## Bos taurus CHD4 (Chromodomain-helicase-DNA-binding protein 4)

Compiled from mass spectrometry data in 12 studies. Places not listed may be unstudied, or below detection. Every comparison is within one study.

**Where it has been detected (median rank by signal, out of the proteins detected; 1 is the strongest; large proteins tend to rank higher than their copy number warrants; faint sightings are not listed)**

  MDBK cells | #400 of 3100 (1 study)
  MDBK cells (Bos taurus with Caprine alphaherpesvirus 1) | #400 of 3100 (1 study)
  arcuate nucleus | #760 of 4300 (1 study)
  rumen epithelium | #810 of 3000 (1 study)
  anterior pituitary | #910 of 3800 (1 study)
  testis | #1400 of 4400 (1 study)
  myoblasts | #1700 of 4800 (1 study)
  blastocyst | #1100 of 2200 (2 studies, 850 to 1400)
  granulosa cells | #2400 of 4100 (1 study)
  submandibular gland | #2100 of 3100 (1 study)
  kidney | #2800 of 5200 (1 study)

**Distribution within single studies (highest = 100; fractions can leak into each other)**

  endometrium decellularized extracellular matrix 100, ovarian cortex decellularized extracellular matrix 67, oviduct decellularized extracellular matrix 59, ovarian medulla decellularized extracellular matrix 49

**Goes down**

  primary bovine myoblast lines derived from skeletal muscle and expanded in culture | conventional differentiation medium vs undifferentiated myoblasts in myoblast medium | 1.5× (n=2)

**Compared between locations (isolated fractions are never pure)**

  Bos taurus decellularized extracellular matrix | endometrium vs oviduct | 1.7× higher (n=10)